Ixodes ricinus Putative cytochrome c (A0A0K8RCH0)

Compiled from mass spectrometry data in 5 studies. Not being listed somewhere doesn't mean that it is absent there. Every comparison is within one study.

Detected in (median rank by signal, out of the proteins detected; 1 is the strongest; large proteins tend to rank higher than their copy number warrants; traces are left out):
• midgut  no. 230 of 810 (4 studies, 130 to 330)
• hemocytes  no. 150 of 220 (1 study)

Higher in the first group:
• two days of feeding vs unfed, in midgut of Ixodes ricinus nymphs: 2.3x (n=3)
• 1 day of feeding vs unfed, in midgut of adult female Ixodes ricinus ticks: 3.4x (n=3)

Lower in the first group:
• fully fed vs unfed, in midgut of Ixodes ricinus nymphs: 4.5x (n=3)
• 6 days after detachment vs unfed, in midgut of adult female Ixodes ricinus ticks: 1.7x (n=3)